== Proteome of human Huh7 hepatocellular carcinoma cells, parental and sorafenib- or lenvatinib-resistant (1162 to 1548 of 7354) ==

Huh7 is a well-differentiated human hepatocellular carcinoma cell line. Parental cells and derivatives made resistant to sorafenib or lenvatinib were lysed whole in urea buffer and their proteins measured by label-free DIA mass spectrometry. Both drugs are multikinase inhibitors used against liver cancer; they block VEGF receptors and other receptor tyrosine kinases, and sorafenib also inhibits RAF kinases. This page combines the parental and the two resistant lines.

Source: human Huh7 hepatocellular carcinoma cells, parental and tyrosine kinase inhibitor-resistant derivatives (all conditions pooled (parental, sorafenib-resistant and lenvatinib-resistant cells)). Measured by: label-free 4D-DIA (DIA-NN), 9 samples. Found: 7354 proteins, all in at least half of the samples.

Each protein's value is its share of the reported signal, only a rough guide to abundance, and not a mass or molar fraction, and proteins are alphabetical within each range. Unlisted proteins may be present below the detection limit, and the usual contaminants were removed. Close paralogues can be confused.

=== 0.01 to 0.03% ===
AAAS (Aladin); AARS1 (Alanine--tRNA ligase, cytoplasmic); ABCA2 (ATP-binding cassette sub-family A member 2); ABCB1 (ATP-dependent translocase ABCB1); ACBD3 (Golgi resident protein GCP60); ACOT1 (Acyl-coenzyme A thioesterase 1); ACSL1 (Long-chain-fatty-acid--CoA ligase 1); ACTL6A (Actin-like protein 6A); ADA (Adenosine deaminase); ADAM10 (Disintegrin and metalloproteinase domain-containing protein 10); AFDN (Afadin); AGPAT5 (1-acyl-sn-glycerol-3-phosphate acyltransferase epsilon); AKAP8L (A-kinase anchor protein 8-like); AKR1B1 (Aldo-keto reductase family 1 member B1).
ALG5 (Dolichyl-phosphate beta-glucosyltransferase); ANP32A (Acidic leucine-rich nuclear phosphoprotein 32 family member A); ANP32E (Acidic leucine-rich nuclear phosphoprotein 32 family member E); ANXA1 (Annexin A1); AP2M1 (AP-2 complex subunit mu); APP (Amyloid-beta precursor protein); APPL1 (DCC-interacting protein 13-alpha); ARCN1 (Coatomer subunit delta); ARGLU1 (Arginine and glutamate-rich protein 1); ARID4A (AT-rich interactive domain-containing protein 4A); ARSL (Arylsulfatase L); ATIC (Bifunctional purine biosynthesis protein ATIC); ATP13A1 (Endoplasmic reticulum transmembrane helix translocase); ATP6AP1 (V-type proton ATPase subunit S1).
ATP6V1A (V-type proton ATPase catalytic subunit A); ATP6V1E1 (V-type proton ATPase subunit E 1); AUH (Methylglutaconyl-CoA hydratase, mitochondrial); AUP1 (Lipid droplet-regulating VLDL assembly factor AUP1); B2M (Beta-2-microglobulin); BCAS2 (Pre-mRNA-splicing factor SPF27); BCKDHB (2-oxoisovalerate dehydrogenase subunit beta, mitochondrial); BLVRB (Flavin reductase (NADPH)); BNIP1 (Vesicle transport protein SEC20); BUD31 (Protein BUD31 homolog); C1GALT1 (Glycoprotein-N-acetylgalactosamine 3-beta-galactosyltransferase 1); CBX1 (Chromobox protein homolog 1); CCDC124 (Coiled-coil domain-containing protein 124); CCDC51 (Mitochondrial potassium channel).
CCDC86 (Coiled-coil domain-containing protein 86); CCN2 (CCN family member 2); CD2BP2 (CD2 antigen cytoplasmic tail-binding protein 2); CD320 (CD320 antigen); CDH2 (Cadherin-2); CDIPT (CDP-diacylglycerol--inositol 3-phosphatidyltransferase); CELF1 (CUGBP Elav-like family member 1); CHTOP (Chromatin target of PRMT1 protein); CISD1 (CDGSH iron-sulfur domain-containing protein 1); CLGN (Calmegin); CLPP (ATP-dependent Clp protease proteolytic subunit, mitochondrial); CLPTM1L (Lipid scramblase CLPTM1L); CLU (Clusterin); CNBP (CCHC-type zinc finger nucleic acid binding protein).
CNP (2',3'-cyclic-nucleotide 3'-phosphodiesterase); COA6 (Cytochrome c oxidase assembly factor 6 homolog); COPA (Coatomer subunit alpha); COPB1 (Coatomer subunit beta); COPB2 (Coatomer subunit beta'); COPZ1 (Coatomer subunit zeta-1); CORO1C (Coronin-1C); COX19 (Cytochrome c oxidase assembly protein COX19); COX7C (Cytochrome c oxidase subunit 7C, mitochondrial); CPOX (Oxygen-dependent coproporphyrinogen-III oxidase, mitochondrial); CPT2 (Carnitine O-palmitoyltransferase 2, mitochondrial); CRAT (Carnitine O-acetyltransferase); CSNK1A1 (Casein kinase I isoform alpha); CSTF2 (Cleavage stimulation factor subunit 2).
CYP20A1 (Cytochrome P450 20A1); DARS2 (Aspartate--tRNA ligase, mitochondrial); DBT (Lipoamide acyltransferase component of branched-chain alpha-keto acid dehydrogenase complex, mitochondrial); DDX19B (ATP-dependent RNA helicase DDX19B); DDX23 (Probable ATP-dependent RNA helicase DDX23); DDX39B (Spliceosome RNA helicase DDX39B); DDX54 (ATP-dependent RNA helicase DDX54); DECR2 (Peroxisomal 2,4-dienoyl-CoA reductase [(3E)-enoyl-CoA-producing]); DMAC2 (Distal membrane-arm assembly complex protein 2); DNAJA2 (DnaJ homolog subfamily A member 2); DNASE2 (Deoxyribonuclease-2-alpha); DPP3 (Dipeptidyl peptidase 3); DTYMK (Thymidylate kinase); DYNC1H1 (Cytoplasmic dynein 1 heavy chain 1).
ECE1 (Endothelin-converting enzyme 1); EEA1 (Early endosome antigen 1); EIF1B (Eukaryotic translation initiation factor 1b); EIF2S3 (Eukaryotic translation initiation factor 2 subunit 3); EIF3I (Eukaryotic translation initiation factor 3 subunit I); EIF4G1 (Eukaryotic translation initiation factor 4 gamma 1); EIF5 (Eukaryotic translation initiation factor 5); EIF5B (Eukaryotic translation initiation factor 5B); ELAC2 (Zinc phosphodiesterase ELAC protein 2); ELMOD2 (ELMO domain-containing protein 2); ELOB (Elongin-B); ELOC (Elongin-C); EMC2 (ER membrane protein complex subunit 2); EMC4 (ER membrane protein complex subunit 4).
EMG1 (Ribosomal RNA small subunit methyltransferase NEP1); ERAL1 (GTPase Era, mitochondrial); ETF1 (Eukaryotic peptide chain release factor subunit 1); ETHE1 (Persulfide dioxygenase ETHE1, mitochondrial); EXOSC2 (Exosome complex component RRP4); EXOSC4 (Exosome complex component RRP41); EXOSC8 (Exosome complex component RRP43); FAHD1 (Oxaloacetate tautomerase FAHD1, mitochondrial); FAM120A (Constitutive coactivator of PPAR-gamma-like protein 1); FKBP1A (Peptidyl-prolyl cis-trans isomerase FKBP1A); FKBP9 (Peptidyl-prolyl cis-trans isomerase FKBP9); FOXRED1 (FAD-dependent oxidoreductase domain-containing protein 1); FTH1 (Ferritin heavy chain); FUCA2 (Plasma alpha-L-fucosidase).
FUS (RNA-binding protein FUS); GABARAPL1 (Gamma-aminobutyric acid receptor-associated protein-like 1); GALNT7 (N-acetylgalactosaminyltransferase 7); GATAD2A (Transcriptional repressor p66-alpha); GFM2 (Ribosome-releasing factor 2, mitochondrial); GGH (Gamma-glutamyl hydrolase); GK (Glycerol kinase); GLO1 (Lactoylglutathione lyase); GLRX3 (Glutaredoxin-3); GNA13 (Guanine nucleotide-binding protein subunit alpha-13); GNAI1 (Guanine nucleotide-binding protein G(i) subunit alpha-1); GNG12 (Guanine nucleotide-binding protein G(I)/G(S)/G(O) subunit gamma-12); GOLM2 (Protein GOLM2); GORASP2 (Golgi reassembly-stacking protein 2).
GOT1 (Aspartate aminotransferase, cytoplasmic); GPR107 (Protein GPR107); GTF2I (General transcription factor II-I); H1-10 (Histone H1.10); HARS2 (Histidine--tRNA ligase, mitochondrial); HAX1 (HCLS1-associated protein X-1); HDGFL2 (Hepatoma-derived growth factor-related protein 2); HDHD5 (Haloacid dehalogenase-like hydrolase domain-containing 5); HEATR1 (HEAT repeat-containing protein 1); HEXA (Beta-hexosaminidase subunit alpha); HLA-A (HLA class I histocompatibility antigen, A alpha chain); HMGA2 (High mobility group protein HMGI-C); HMGCS2 (Hydroxymethylglutaryl-CoA synthase, mitochondrial); HSD17B11 (Estradiol 17-beta-dehydrogenase 11).
HSD17B2 (17-beta-hydroxysteroid dehydrogenase type 2); HSDL1 (Inactive hydroxysteroid dehydrogenase-like protein 1); HSPH1 (Heat shock protein 105 kDa); IMPDH2 (Inosine-5'-monophosphate dehydrogenase 2); IQGAP1 (Ras GTPase-activating-like protein IQGAP1); IST1 (IST1 homolog); ITGA6 (Integrin subunit alpha 6); KDM2A (Lysine-specific demethylase 2A); KGD4 (Alpha-ketoglutarate dehydrogenase component 4); KIF5B (Kinesin-1 heavy chain); KIFC1 (Kinesin-like protein KIFC1); LAMTOR1 (Ragulator complex protein LAMTOR1); LAMTOR3 (Ragulator complex protein LAMTOR3); LARS1 (Leucine--tRNA ligase, cytoplasmic).
LASP1 (LIM and SH3 domain protein 1); LBR (Delta(14)-sterol reductase LBR); LDLR (Low-density lipoprotein receptor); LMF2 (Lipase maturation factor 2); LRSAM1 (E3 ubiquitin-protein ligase LRSAM1); LSG1 (Large subunit GTPase 1 homolog); LSM2 (U6 snRNA-associated Sm-like protein LSm2); LSM4 (U6 snRNA-associated Sm-like protein LSm4); LSM6 (U6 snRNA-associated Sm-like protein LSm6); LSR (Lipolysis-stimulated lipoprotein receptor); LSS (Lanosterol synthase); LYPLA1 (Acyl-protein thioesterase 1); M6PR (Cation-dependent mannose-6-phosphate receptor); MBOAT7 (Membrane-bound acylglycerophosphatidylinositol O-acyltransferase MBOAT7).
MCEE (Methylmalonyl-CoA epimerase, mitochondrial); MCM4 (DNA replication licensing factor MCM4); MCM6 (DNA replication licensing factor MCM6); MESD (LRP chaperone MESD); METAP2 (Methionine aminopeptidase 2); MFSD10 (Major facilitator superfamily domain-containing protein 10); MGME1 (Mitochondrial genome maintenance exonuclease 1); MIA2 (Melanoma inhibitory activity protein 2); MIA3 (Transport and Golgi organization protein 1 homolog); MINK1 (Misshapen-like kinase 1); MKKS (Alternative protein MKKS); MMAB (Corrinoid adenosyltransferase MMAB); MOSPD2 (Motile sperm domain-containing protein 2); MPST (3-mercaptopyruvate sulfurtransferase).
MRPL1 (Large ribosomal subunit protein uL1m); MRPL13 (Large ribosomal subunit protein uL13m); MRPL18 (Large ribosomal subunit protein uL18m); MRPL19 (Large ribosomal subunit protein bL19m); MRPL21 (Large ribosomal subunit protein bL21m); MRPL24 (Large ribosomal subunit protein uL24m); MRPL38 (Large ribosomal subunit protein mL38); MRPL47 (Large ribosomal subunit protein uL29m); MRPS15 (Small ribosomal subunit protein uS15m); MRPS22 (Small ribosomal subunit protein mS22); MRPS26 (Small ribosomal subunit protein mS26); MRPS27 (Small ribosomal subunit protein mS27); MRPS35 (Small ribosomal subunit protein mS35); MT-ATP8 (ATP synthase F(0) complex subunit 8).
MT-CO2 (Cytochrome c oxidase subunit 2); MTREX (Exosome RNA helicase MTR4); MTTP (Microsomal triglyceride transfer protein large subunit); MYEF2 (Myelin expression factor 2); MYH10 (Myosin-10); MYO5A (Unconventional myosin-Va); MYO6 (Unconventional myosin-VI); NACA (Nascent polypeptide-associated complex subunit alpha, muscle-specific form); NAPG (Gamma-soluble NSF attachment protein); NAT10 (RNA cytidine acetyltransferase); NCBP1 (Nuclear cap-binding protein subunit 1); NCOA5 (Nuclear receptor coactivator 5); NDUFB1 (NADH dehydrogenase [ubiquinone] 1 beta subcomplex subunit 1); NDUFC2 (NADH dehydrogenase [ubiquinone] 1 subunit C2).
NDUFS2 (NADH dehydrogenase [ubiquinone] iron-sulfur protein 2, mitochondrial); NDUFV1 (NADH dehydrogenase [ubiquinone] flavoprotein 1, mitochondrial); NECTIN2 (Nectin-2); NENF (Neudesin); NEXN (Nexilin); NHERF1 (Na(+)/H(+) exchange regulatory cofactor NHE-RF1); NHP2 (H/ACA ribonucleoprotein complex subunit 2); NIFK (MKI67 FHA domain-interacting nucleolar phosphoprotein); NLN (Neurolysin, mitochondrial); NOC2L (Nucleolar complex protein 2 homolog); NOC3L (Nucleolar complex protein 3 homolog); NOL11 (Nucleolar protein 11); NSDHL (Sterol-4-alpha-carboxylate 3-dehydrogenase, decarboxylating); NT5C3A (Cytosolic 5'-nucleotidase 3A).
NUCB1 (Nucleobindin-1); NUDT19 (Acyl-coenzyme A diphosphatase NUDT19); NUP153 (Nuclear pore complex protein Nup153); NUP160 (Nuclear pore complex protein Nup160); NUP210 (Nuclear pore membrane glycoprotein 210); NUP37 (Nucleoporin Nup37); NUP62 (Nuclear pore glycoprotein p62); NXF1 (Nuclear RNA export factor 1); OPA1 (Dynamin-like GTPase OPA1, mitochondrial); ORM1 (Alpha-1-acid glycoprotein 1); PAICS (Bifunctional phosphoribosylaminoimidazole carboxylase/phosphoribosylaminoimidazole succinocarboxamide synthetase); PALM2AKAP2 (PALM2-AKAP2 fusion protein); PCK2 (Phosphoenolpyruvate carboxykinase [GTP], mitochondrial); PCNA (Proliferating cell nuclear antigen).
PDCD11 (Protein RRP5 homolog); PDCD5 (Programmed cell death protein 5); PDIA5 (Protein disulfide-isomerase A5); PDLIM5 (PDZ and LIM domain protein 5); PDLIM7 (PDZ and LIM domain protein 7); PET100 (Protein PET100 homolog, mitochondrial); PIGT (GPI-anchor transamidase component PIGT); PITRM1 (Presequence protease, mitochondrial); PLGRKT (Plasminogen receptor (KT)); PLOD1 (Procollagen-lysine,2-oxoglutarate 5-dioxygenase 1); PLRG1 (Pleiotropic regulator 1); PNO1 (RNA-binding protein PNO1); POFUT1 (GDP-fucose protein O-fucosyltransferase 1); POLDIP3 (Polymerase delta-interacting protein 3).
POLR1G (DNA-directed RNA polymerase I subunit RPA34); POLR2A (DNA-directed RNA polymerase II subunit RPB1); POLR2E (DNA-directed RNA polymerases I, II, and III subunit RPABC1); PPHLN1 (Periphilin 1); PPIE (Peptidyl-prolyl cis-trans isomerase E); PPL (Periplakin); PPP1CC (Serine/threonine-protein phosphatase PP1-gamma catalytic subunit); PPT1 (Palmitoyl-protein thioesterase 1); PRKACA (cAMP-dependent protein kinase catalytic subunit alpha); PRPF3 (U4/U6 small nuclear ribonucleoprotein Prp3); PRPF38A (Pre-mRNA-splicing factor 38A); PRPF6 (Pre-mRNA-processing factor 6); PRXL2A (Peroxiredoxin-like 2A); PSMA4 (Proteasome subunit alpha type-4).
PSMA5 (Proteasome subunit alpha type-5); PSMB1 (Proteasome subunit beta type-1); PSMB2 (Proteasome subunit beta type-2); PSMC3 (26S proteasome regulatory subunit 6A); PSMC4 (26S proteasome regulatory subunit 6B); PSMD2 (26S proteasome non-ATPase regulatory subunit 2); PSMD3 (26S proteasome non-ATPase regulatory subunit 3); PSMD4 (26S proteasome non-ATPase regulatory subunit 4); PTCD3 (Small ribosomal subunit protein mS39); PTGES2 (Prostaglandin E synthase 2); PUM3 (Pumilio homolog 3); PYCR1 (Pyrroline-5-carboxylate reductase 1, mitochondrial); QARS1 (Glutamine--tRNA ligase); RAB4A (Ras-related protein Rab-4A).
RAE1 (mRNA export factor RAE1); RALB (Ras-related protein Ral-B); RANBP1 (Ran-specific GTPase-activating protein); RBM15 (RNA-binding protein 15); RBM3 (RNA-binding protein 3); RBM34 (RNA-binding protein 34); RCN1 (Reticulocalbin-1); RDH11 (Retinol dehydrogenase 11); RDX (Radixin); RETSAT (All-trans-retinol 13,14-reductase); RFT1 (Man(5)GlcNAc(2)-PP-dolichol translocation protein RFT1); RPA1 (Replication protein A 70 kDa DNA-binding subunit); RPS5 (Small ribosomal subunit protein uS7); RPS6KA3 (Ribosomal protein S6 kinase alpha-3).
RRP1 (Ribosomal RNA processing protein 1 homolog A); RRP1B (Ribosomal RNA processing protein 1 homolog B); RSBN1 (Lysine-specific demethylase 9); RTRAF (RNA transcription, translation and transport factor protein); SAP18 (Histone deacetylase complex subunit SAP18); SAR1A (Small COPII coat GTPase SAR1A); SCD (Stearoyl-CoA desaturase); SCML2 (Sex comb on midleg-like protein 2); SEC31A (Protein transport protein Sec31A); SEL1L (Protein sel-1 homolog 1); SELENOI (Ethanolaminephosphotransferase 1); SEPTIN9 (Septin-9); SERPINE1 (Plasminogen activator inhibitor 1); SETD7 (Histone-lysine N-methyltransferase SETD7).
SF3A3 (Splicing factor 3A subunit 3); SFXN3 (Sideroflexin-3); SLC25A10 (Mitochondrial dicarboxylate carrier); SLC25A4 (ADP/ATP translocase 1); SLC38A1 (Sodium-coupled neutral amino acid symporter 1); SLC38A2 (Sodium-coupled neutral amino acid symporter 2); SLTM (SAFB-like transcription modulator); SMARCA4 (SWI/SNF-related matrix-associated actin-dependent regulator of chromatin subfamily A member 4); SMC1A (Structural maintenance of chromosomes protein 1A); SMU1 (WD40 repeat-containing protein SMU1); SNAP23 (Synaptosomal-associated protein 23); SNRPB2 (U2 small nuclear ribonucleoprotein B''); SNRPC (U1 small nuclear ribonucleoprotein C); SNRPD1 (Small nuclear ribonucleoprotein Sm D1).
SPATS2L (SPATS2-like protein); SPINK1 (Serine protease inhibitor Kazal-type 1); SPNS1 (Protein spinster homolog 1); SPTLC1 (Serine palmitoyltransferase 1); SRC (Proto-oncogene tyrosine-protein kinase Src); SRM (Spermidine synthase); SRRT (Serrate RNA effector molecule homolog); SRSF5 (Serine/arginine-rich splicing factor 5); STIM1 (Stromal interaction molecule 1); STMN1 (Stathmin); STX3 (Syntaxin-3); STX4 (Syntaxin-4); SUMO3 (Small ubiquitin-related modifier 3); TACC1 (Transforming acidic coiled-coil-containing protein 1).
TBL2 (Transducin beta-like protein 2); TCERG1 (Transcription elongation regulator 1); TES (Testin); TEX264 (Testis-expressed protein 264); TFB2M (Dimethyladenosine transferase 2, mitochondrial); TGM2 (Protein-glutamine gamma-glutamyltransferase 2); THOC1 (THO complex subunit 1); THOC6 (THO complex subunit 6); TIMM17B (Mitochondrial import inner membrane translocase subunit Tim17-B); TIMM8B (Mitochondrial import inner membrane translocase subunit Tim8 B); TIMM9 (Mitochondrial import inner membrane translocase subunit Tim9); TM9SF1 (Transmembrane 9 superfamily member 1); TMED2 (Transmembrane emp24 domain-containing protein 2); TMED7 (Transmembrane emp24 domain-containing protein 7).
TMEM126A (Transmembrane protein 126A); TMEM160 (Transmembrane protein 160); TMEM167A (Protein kish-A); TMEM214 (Transmembrane protein 214); TMEM230 (Transmembrane protein 230); TMEM45B (Transmembrane protein 45B); TOP2B (DNA topoisomerase 2-beta); TRABD (TraB domain-containing protein); TRIM56 (E3 ubiquitin-protein ligase TRIM56); TUBB4A (Tubulin beta-4A chain); TUBB6 (Tubulin beta-6 chain); TXNDC12 (Thioredoxin domain-containing protein 12); TXNL1 (Thioredoxin-like protein 1); TXNRD2 (Thioredoxin reductase 2, mitochondrial).
UBE2G2 (Ubiquitin-conjugating enzyme E2 G2); UBE2N (Ubiquitin-conjugating enzyme E2 N); UBQLN1 (Ubiquilin-1); UBTF (Nucleolar transcription factor 1); UCHL1 (Ubiquitin carboxyl-terminal hydrolase isozyme L1); UGCG (Ceramide glucosyltransferase); UGDH (UDP-glucose 6-dehydrogenase); UGP2 (UTP--glucose-1-phosphate uridylyltransferase); UGT1A3 (UDP-glucuronosyltransferase 1A3); USP5 (Ubiquitin carboxyl-terminal hydrolase 5); UTP14A (U3 small nucleolar RNA-associated protein 14 homolog A); UTP15 (U3 small nucleolar RNA-associated protein 15 homolog); UTP4 (U3 small nucleolar RNA-associated protein 4 homolog); VARS1 (Valine--tRNA ligase).
VCL (Vinculin); VMP1 (Vacuole membrane protein 1); VRK1 (Serine/threonine-protein kinase VRK1); WDR74 (WD repeat-containing protein 74); XPNPEP3 (Xaa-Pro aminopeptidase 3); YLPM1 (YLP motif-containing protein 1); ZFPL1 (Zinc finger protein-like 1); ZFR (Zinc finger RNA-binding protein); ZNF638 (Zinc finger protein 638).